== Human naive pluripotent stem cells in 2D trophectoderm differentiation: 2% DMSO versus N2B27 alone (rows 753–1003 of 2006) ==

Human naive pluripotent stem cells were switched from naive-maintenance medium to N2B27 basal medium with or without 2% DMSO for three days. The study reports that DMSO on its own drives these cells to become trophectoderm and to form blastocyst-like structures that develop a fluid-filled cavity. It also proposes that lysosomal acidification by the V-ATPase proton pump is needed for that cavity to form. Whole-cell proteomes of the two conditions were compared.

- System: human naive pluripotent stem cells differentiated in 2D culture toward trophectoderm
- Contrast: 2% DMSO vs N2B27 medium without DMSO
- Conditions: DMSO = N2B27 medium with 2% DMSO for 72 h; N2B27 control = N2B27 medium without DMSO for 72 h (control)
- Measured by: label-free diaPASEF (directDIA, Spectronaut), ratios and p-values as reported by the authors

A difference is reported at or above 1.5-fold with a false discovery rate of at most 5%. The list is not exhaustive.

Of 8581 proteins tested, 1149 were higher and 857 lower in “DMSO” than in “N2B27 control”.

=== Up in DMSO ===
{"gene": "EXOC8", "accession": "Q8IYI6", "fold": "2×"}
{"gene": "VAMP8", "accession": "Q9BV40", "fold": "2×"}
{"gene": "TPM1", "accession": "P09493", "fold": "2×"}
{"gene": "TCF25", "accession": "Q9BQ70", "fold": "2×"}
{"gene": "VANGL1", "accession": "Q8TAA9", "fold": "2×"}
{"gene": "RANBP6", "accession": "O60518", "fold": "2×"}
{"gene": "PLBD2", "accession": "Q8NHP8", "fold": "2×"}
{"gene": "LAMC2", "accession": "Q13753", "fold": "2×"}
{"gene": "ACAD11", "accession": "Q709F0", "fold": "2×"}
{"gene": "HMGN2", "accession": "P05204", "fold": "2×"}
{"gene": "MOCS2", "accession": "O96007", "fold": "2×"}
{"gene": "CREG1", "accession": "O75629", "fold": "2×"}
{"gene": "AP1S3", "accession": "Q96PC3", "fold": "2×"}
{"gene": "EIF2AK2", "accession": "P19525", "fold": "2×"}
{"gene": "FPGT", "accession": "O14772", "fold": "2×"}
{"gene": "EFR3A", "accession": "Q14156", "fold": "2×"}
{"gene": "CRIP1", "accession": "P50238", "fold": "2×"}
{"gene": "KIF13B", "accession": "Q9NQT8", "fold": "2×"}
{"gene": "MTMR7", "accession": "Q9Y216", "fold": "2×"}
{"gene": "ERCC6", "accession": "Q03468", "fold": "2×"}
{"gene": "CASP9", "accession": "P55211", "fold": "2×"}
{"gene": "CYP1B1", "accession": "Q16678", "fold": "2×"}
{"gene": "DHRS7B", "accession": "Q6IAN0", "fold": "2×"}
{"gene": "DCAF6", "accession": "Q58WW2", "fold": "2×"}
{"gene": "MFSD11", "accession": "O43934", "fold": "2×"}
{"gene": "DNAJC1", "accession": "Q96KC8", "fold": "2×"}
{"gene": "PLEKHF2", "accession": "Q9H8W4", "fold": "2×"}
{"gene": "GALNT2", "accession": "Q10471", "fold": "2×"}
{"gene": "COMMD4", "accession": "Q9H0A8", "fold": "2×"}
{"gene": "HLA-B", "accession": "P01889", "fold": "2×"}
{"gene": "PLOD2", "accession": "O00469", "fold": "2×"}
{"gene": "CYB5R1", "accession": "Q9UHQ9", "fold": "2×"}
{"gene": "DCAF5", "accession": "Q96JK2", "fold": "2×"}
{"gene": "KATNIP", "accession": "O60303", "fold": "2×"}
{"gene": "GAPDH", "accession": "P04406", "fold": "2×"}
{"gene": "MBNL1", "accession": "Q9NR56", "fold": "2×"}
{"gene": "FARP1", "accession": "Q9Y4F1", "fold": "1.9×"}
{"gene": "GNE", "accession": "Q9Y223", "fold": "1.9×"}
{"gene": "CES1", "accession": "P23141", "fold": "1.9×"}
{"gene": "CAPN7", "accession": "Q9Y6W3", "fold": "1.9×"}
{"gene": "PARVA", "accession": "Q9NVD7", "fold": "1.9×"}
{"gene": "REEP5", "accession": "Q00765", "fold": "1.9×"}
{"gene": "SDC4", "accession": "P31431", "fold": "1.9×"}
{"gene": "PTPRA", "accession": "P18433", "fold": "1.9×"}
{"gene": "DECR1", "accession": "Q16698", "fold": "1.9×"}
{"gene": "ZFTRAF1", "accession": "P0DTL6", "fold": "1.9×"}
{"gene": "CD59", "accession": "P13987", "fold": "1.9×"}
{"gene": "GDPD1", "accession": "Q8N9F7", "fold": "1.9×"}
{"gene": "SDF4", "accession": "Q9BRK5", "fold": "1.9×"}
{"gene": "PRXL2A", "accession": "Q9BRX8", "fold": "1.9×"}
{"gene": "ENDOD1", "accession": "O94919", "fold": "1.9×"}
{"gene": "PKP4", "accession": "Q99569", "fold": "1.9×"}
{"gene": "AK3", "accession": "Q9UIJ7", "fold": "1.9×"}
{"gene": "ZNF784", "accession": "Q8NCA9", "fold": "1.9×"}
{"gene": "KHNYN", "accession": "O15037", "fold": "1.9×"}
{"gene": "PCLAF", "accession": "Q15004", "fold": "1.9×"}
{"gene": "ATP6V0A4", "accession": "Q9HBG4", "fold": "1.9×"}
{"gene": "GRTP1", "accession": "Q5TC63", "fold": "1.9×"}
{"gene": "EPCAM", "accession": "P16422", "fold": "1.9×"}
{"gene": "SH3D21", "accession": "A4FU49", "fold": "1.9×"}
{"gene": "GNPDA2", "accession": "Q8TDQ7", "fold": "1.9×"}
{"gene": "NUCKS1", "accession": "Q9H1E3", "fold": "1.9×"}
{"gene": "ATP6V1H", "accession": "Q9UI12", "fold": "1.9×"}
{"gene": "STX12", "accession": "Q86Y82", "fold": "1.9×"}
{"gene": "CTSC", "accession": "P53634", "fold": "1.9×"}
{"gene": "ZFHX3", "accession": "Q15911", "fold": "1.9×"}
{"gene": "GLG1", "accession": "Q92896", "fold": "1.9×"}
{"gene": "RALGAPA1", "accession": "Q6GYQ0", "fold": "1.9×"}
{"gene": "ACAA1", "accession": "P09110", "fold": "1.9×"}
{"gene": "PTK2B", "accession": "Q14289", "fold": "1.9×"}
{"gene": "CHPT1", "accession": "Q8WUD6", "fold": "1.9×"}
{"gene": "CTSH", "accession": "P09668", "fold": "1.9×"}
{"gene": "PARP12", "accession": "Q9H0J9", "fold": "1.9×"}
{"gene": "CNNM2", "accession": "Q9H8M5", "fold": "1.9×"}
{"gene": "TM9SF1", "accession": "O15321", "fold": "1.9×"}
{"gene": "NEK7", "accession": "Q8TDX7", "fold": "1.9×"}
{"gene": "TCP11L1", "accession": "Q9NUJ3", "fold": "1.9×"}
{"gene": "SUMF2", "accession": "Q8NBJ7", "fold": "1.9×"}
{"gene": "ZMIZ2", "accession": "Q8NF64", "fold": "1.9×"}
{"gene": "HIBADH", "accession": "P31937", "fold": "1.9×"}
{"gene": "GAA", "accession": "P10253", "fold": "1.9×"}
{"gene": "LLGL2", "accession": "Q6P1M3", "fold": "1.9×"}
{"gene": "CDK6", "accession": "Q00534", "fold": "1.9×"}
{"gene": "PLTP", "accession": "P55058", "fold": "1.9×"}
{"gene": "TMEM62", "accession": "Q0P6H9", "fold": "1.9×"}
{"gene": "WBP2", "accession": "Q969T9", "fold": "1.9×"}
{"gene": "B4GALT1", "accession": "P15291", "fold": "1.9×"}
{"gene": "DGLUCY", "accession": "Q7Z3D6", "fold": "1.9×"}
{"gene": "MSRA", "accession": "Q9UJ68", "fold": "1.9×"}
{"gene": "FAM83B", "accession": "Q5T0W9", "fold": "1.9×"}
{"gene": "LRBA", "accession": "P50851", "fold": "1.9×"}
{"gene": "FABP7", "accession": "O15540", "fold": "1.9×"}
{"gene": "MAP9", "accession": "Q49MG5", "fold": "1.9×"}
{"gene": "TSPAN3", "accession": "O60637", "fold": "1.9×"}
{"gene": "ANXA2", "accession": "P07355", "fold": "1.9×"}
{"gene": "COMMD2", "accession": "Q86X83", "fold": "1.9×"}
{"gene": "HMGB2", "accession": "P26583", "fold": "1.9×"}
{"gene": "CHD7", "accession": "Q9P2D1", "fold": "1.9×"}
{"gene": "SLC7A2", "accession": "P52569", "fold": "1.9×"}
{"gene": "YPEL2", "accession": "Q96QA6", "fold": "1.9×"}
{"gene": "XXYLT1", "accession": "Q8NBI6", "fold": "1.9×"}
{"gene": "NFATC2", "accession": "Q13469", "fold": "1.9×"}
{"gene": "DDAH2", "accession": "O95865", "fold": "1.9×"}
{"gene": "TMEM263", "accession": "Q8WUH6", "fold": "1.9×"}
{"gene": "AKR7A2", "accession": "O43488", "fold": "1.9×"}
{"gene": "CPT2", "accession": "P23786", "fold": "1.9×"}
{"gene": "LACTB", "accession": "P83111", "fold": "1.9×"}
{"gene": "TPRG1L", "accession": "Q5T0D9", "fold": "1.9×"}
{"gene": "MACROH2A2", "accession": "Q9P0M6", "fold": "1.9×"}
{"gene": "RABL2B", "accession": "Q9UNT1", "fold": "1.9×"}
{"gene": "SYTL4", "accession": "Q96C24", "fold": "1.9×"}
{"gene": "ETFA", "accession": "P13804", "fold": "1.9×"}
{"gene": "PKP2", "accession": "Q99959", "fold": "1.9×"}
{"gene": "IRF6", "accession": "O14896", "fold": "1.9×"}
{"gene": "BBS7", "accession": "Q8IWZ6", "fold": "1.9×"}
{"gene": "VPS13C", "accession": "Q709C8", "fold": "1.9×"}
{"gene": "TSPAN6", "accession": "O43657", "fold": "1.9×"}
{"gene": "DCAF8", "accession": "Q5TAQ9", "fold": "1.9×"}
{"gene": "TNS3", "accession": "Q68CZ2", "fold": "1.9×"}
{"gene": "Mgu", "accession": "P10746", "fold": "1.9×"}
{"gene": "CHIC2", "accession": "Q9UKJ5", "fold": "1.9×"}
{"gene": "SNAP29", "accession": "O95721", "fold": "1.9×"}
{"gene": "ZDHHC13", "accession": "Q8IUH4", "fold": "1.9×"}
{"gene": "SNX29", "accession": "Q8TEQ0", "fold": "1.9×"}
{"gene": "SFRP1", "accession": "Q8N474", "fold": "1.8×"}
{"gene": "FBRS", "accession": "Q9HAH7", "fold": "1.8×"}

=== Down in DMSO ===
{"gene name": "TTC39B", "protein id": "Q5VTQ0", "fold": "1.8×"}
{"gene name": "PRKX", "protein id": "P51817", "fold": "1.8×"}
{"gene name": "IRGQ", "protein id": "Q8WZA9", "fold": "1.8×"}
{"gene name": "APOBEC3C", "protein id": "Q9NRW3", "fold": "1.8×"}
{"gene name": "MTRR", "protein id": "Q9UBK8", "fold": "1.8×"}
{"gene name": "ESRRA", "protein id": "P11474", "fold": "1.8×"}
{"gene name": "ATG3", "protein id": "Q9NT62", "fold": "1.8×"}
{"gene name": "PINX1", "protein id": "Q96BK5", "fold": "1.8×"}
{"gene name": "ZNF2", "protein id": "Q9BSG1", "fold": "1.8×"}
{"gene name": "ZNF669", "protein id": "Q96BR6", "fold": "1.8×"}
{"gene name": "ANKRD27", "protein id": "Q96NW4", "fold": "1.8×"}
{"gene name": "HSPB1", "protein id": "P04792", "fold": "1.8×"}
{"gene name": "MCL1", "protein id": "Q07820", "fold": "1.8×"}
{"gene name": "WARS1", "protein id": "P23381", "fold": "1.8×"}
{"gene name": "DDX21", "protein id": "Q9NR30", "fold": "1.8×"}
{"gene name": "SPTBN4", "protein id": "Q9H254", "fold": "1.8×"}
{"gene name": "CDT1", "protein id": "Q9H211", "fold": "1.8×"}
{"gene name": "GPRC5B", "protein id": "Q9NZH0", "fold": "1.8×"}
{"gene name": "LRIG1", "protein id": "Q96JA1", "fold": "1.8×"}
{"gene name": "PALD1", "protein id": "Q9ULE6", "fold": "1.8×"}
{"gene name": "STK10", "protein id": "O94804", "fold": "1.8×"}
{"gene name": "TXLNG", "protein id": "Q9NUQ3", "fold": "1.8×"}
{"gene name": "NLE1", "protein id": "Q9NVX2", "fold": "1.8×"}
{"gene name": "SERPINB9", "protein id": "P50453", "fold": "1.8×"}
{"gene name": "MCPH1", "protein id": "Q8NEM0", "fold": "1.8×"}
{"gene name": "AEN", "protein id": "Q8WTP8", "fold": "1.8×"}
{"gene name": "CYBA", "protein id": "P13498", "fold": "1.8×"}
{"gene name": "SALL2", "protein id": "Q9Y467", "fold": "1.8×"}
{"gene name": "TET1", "protein id": "Q8NFU7", "fold": "1.8×"}
{"gene name": "TUSC1", "protein id": "Q2TAM9", "fold": "1.8×"}
{"gene name": "H3Y1/H3Y2", "protein id": "P0DPK2", "fold": "1.8×"}
{"gene name": "CECR2", "protein id": "Q9BXF3", "fold": "1.8×"}
{"gene name": "MORC2", "protein id": "Q9Y6X9", "fold": "1.8×"}
{"gene name": "SLC29A1", "protein id": "Q99808", "fold": "1.8×"}
{"gene name": "KDM2B", "protein id": "Q8NHM5", "fold": "1.8×"}
{"gene name": "ZNF217", "protein id": "O75362", "fold": "1.8×"}
{"gene name": "CDCA7", "protein id": "Q9BWT1", "fold": "1.8×"}
{"gene name": "SNAPC3", "protein id": "Q92966", "fold": "1.8×"}
{"gene name": "POU5F1", "protein id": "Q01860", "fold": "1.8×"}
{"gene name": "SPRYD4", "protein id": "Q8WW59", "fold": "1.8×"}
{"gene name": "ZBTB1", "protein id": "Q9Y2K1", "fold": "1.8×"}
{"gene name": "ZNF146", "protein id": "Q15072", "fold": "1.8×"}
{"gene name": "RAB3IL1", "protein id": "Q8TBN0", "fold": "1.8×"}
{"gene name": "GOSR2", "protein id": "O14653", "fold": "1.8×"}
{"gene name": "OLAH", "protein id": "Q9NV23", "fold": "1.8×"}
{"gene name": "PRIM2", "protein id": "P49643", "fold": "1.8×"}
{"gene name": "APOBEC3G", "protein id": "Q9HC16", "fold": "1.8×"}
{"gene name": "RBM19", "protein id": "Q9Y4C8", "fold": "1.8×"}
{"gene name": "DAXX", "protein id": "Q9UER7", "fold": "1.8×"}
{"gene name": "DGKA", "protein id": "P23743", "fold": "1.8×"}
{"gene name": "ISYNA1", "protein id": "Q9NPH2", "fold": "1.8×"}
{"gene name": "ERF", "protein id": "P50548", "fold": "1.8×"}
{"gene name": "MTHFD1L", "protein id": "Q6UB35", "fold": "1.8×"}
{"gene name": "AKAP1", "protein id": "Q92667", "fold": "1.8×"}
{"gene name": "PFAS", "protein id": "O15067", "fold": "1.8×"}
{"gene name": "PDLIM5", "protein id": "Q96HC4", "fold": "1.8×"}
{"gene name": "ZNF878", "protein id": "C9JN71", "fold": "1.8×"}
{"gene name": "PRIM1", "protein id": "P49642", "fold": "1.8×"}
{"gene name": "RUNDC1", "protein id": "Q96C34", "fold": "1.8×"}
{"gene name": "MCRIP2", "protein id": "Q9BUT9", "fold": "1.8×"}
{"gene name": "CDC20", "protein id": "Q12834", "fold": "1.8×"}
{"gene name": "LTV1", "protein id": "Q96GA3", "fold": "1.8×"}
{"gene name": "TRMT1", "protein id": "Q9NXH9", "fold": "1.8×"}
{"gene name": "TMEM131L", "protein id": "A2VDJ0", "fold": "1.8×"}
{"gene name": "NSD1", "protein id": "Q96L73", "fold": "1.8×"}
{"gene name": "KLF13", "protein id": "Q9Y2Y9", "fold": "1.8×"}
{"gene name": "POLR1G", "protein id": "O15446", "fold": "1.8×"}
{"gene name": "EGFL7", "protein id": "Q9UHF1", "fold": "1.8×"}
{"gene name": "ZNF317", "protein id": "Q96PQ6", "fold": "1.8×"}
{"gene name": "ZNF134", "protein id": "P52741", "fold": "1.8×"}
{"gene name": "NACC2", "protein id": "Q96BF6", "fold": "1.8×"}
{"gene name": "ATF1", "protein id": "P18846", "fold": "1.8×"}
{"gene name": "ZNF649", "protein id": "Q9BS31", "fold": "1.8×"}
{"gene name": "QTRT2", "protein id": "Q9H974", "fold": "1.8×"}
{"gene name": "EMG1", "protein id": "Q92979", "fold": "1.8×"}
{"gene name": "EARS2", "protein id": "Q5JPH6", "fold": "1.8×"}
{"gene name": "HERPUD1", "protein id": "Q15011", "fold": "1.8×"}
{"gene name": "MT2A", "protein id": "P02795", "fold": "1.8×"}
{"gene name": "PLCXD1", "protein id": "Q9NUJ7", "fold": "1.8×"}
{"gene name": "ZNF195", "protein id": "O14628", "fold": "1.8×"}
{"gene name": "LRCH1", "protein id": "Q9Y2L9", "fold": "1.8×"}
{"gene name": "EPHA5", "protein id": "P54756", "fold": "1.8×"}
{"gene name": "RRAD", "protein id": "P55042", "fold": "1.8×"}
{"gene name": "NOB1", "protein id": "Q9ULX3", "fold": "1.8×"}
{"gene name": "CEBPB", "protein id": "P17676", "fold": "1.8×"}
{"gene name": "SLC38A2", "protein id": "Q96QD8", "fold": "1.8×"}
{"gene name": "SEPTIN6", "protein id": "Q14141", "fold": "1.8×"}
{"gene name": "MIS18BP1", "protein id": "Q6P0N0", "fold": "1.8×"}
{"gene name": "SLC7A6", "protein id": "Q92536", "fold": "1.7×"}
{"gene name": "TEAD4", "protein id": "Q15561", "fold": "1.7×"}
{"gene name": "COL4A3", "protein id": "Q01955", "fold": "1.7×"}
{"gene name": "CR1L", "protein id": "Q2VPA4", "fold": "1.7×"}
{"gene name": "EIF4E3", "protein id": "Q8N5X7", "fold": "1.7×"}
{"gene name": "CHST2", "protein id": "Q9Y4C5", "fold": "1.7×"}
{"gene name": "NHEJ1", "protein id": "Q9H9Q4", "fold": "1.7×"}
{"gene name": "PCGF6", "protein id": "Q9BYE7", "fold": "1.7×"}
{"gene name": "PRKCQ", "protein id": "Q04759", "fold": "1.7×"}
{"gene name": "ERI1", "protein id": "Q8IV48", "fold": "1.7×"}
{"gene name": "ZFP36L2", "protein id": "P47974", "fold": "1.7×"}
{"gene name": "SPIN1", "protein id": "Q9Y657", "fold": "1.7×"}
{"gene name": "ZBTB10", "protein id": "Q96DT7", "fold": "1.7×"}
{"gene name": "MOSPD1", "protein id": "Q9UJG1", "fold": "1.7×"}
{"gene name": "TCEAL8", "protein id": "Q8IYN2", "fold": "1.7×"}
{"gene name": "NOP53", "protein id": "Q9NZM5", "fold": "1.7×"}
{"gene name": "RFK", "protein id": "Q969G6", "fold": "1.7×"}
{"gene name": "KPNA2", "protein id": "P52292", "fold": "1.7×"}
{"gene name": "TTK", "protein id": "P33981", "fold": "1.7×"}
{"gene name": "ANK1", "protein id": "P16157", "fold": "1.7×"}
{"gene name": "PSPH", "protein id": "P78330", "fold": "1.7×"}
{"gene name": "SMARCAD1", "protein id": "Q9H4L7", "fold": "1.7×"}
{"gene name": "RRP9", "protein id": "O43818", "fold": "1.7×"}
{"gene name": "EEF1AKMT4/EEF1AKMT4-ECE2", "protein id": "P0DPD7", "fold": "1.7×"}
{"gene name": "FTL", "protein id": "P02792", "fold": "1.7×"}
{"gene name": "KIF2C", "protein id": "Q99661", "fold": "1.7×"}
{"gene name": "WDR62", "protein id": "O43379", "fold": "1.7×"}
{"gene name": "MYG1", "protein id": "Q9HB07", "fold": "1.7×"}
{"gene name": "DFFB", "protein id": "O76075", "fold": "1.7×"}
{"gene name": "DPH2", "protein id": "Q9BQC3", "fold": "1.7×"}
{"gene name": "SF3B4", "protein id": "Q15427", "fold": "1.7×"}
{"gene name": "SMTN", "protein id": "P53814", "fold": "1.7×"}
{"gene name": "CHLSN", "protein id": "Q9BRJ6", "fold": "1.7×"}
{"gene name": "CTDSPL", "protein id": "O15194", "fold": "1.7×"}
{"gene name": "CRYBG1", "protein id": "Q9Y4K1", "fold": "1.7×"}
{"gene name": "TIMELESS", "protein id": "Q9UNS1", "fold": "1.7×"}
{"gene name": "ZNF525", "protein id": "Q8N782", "fold": "1.7×"}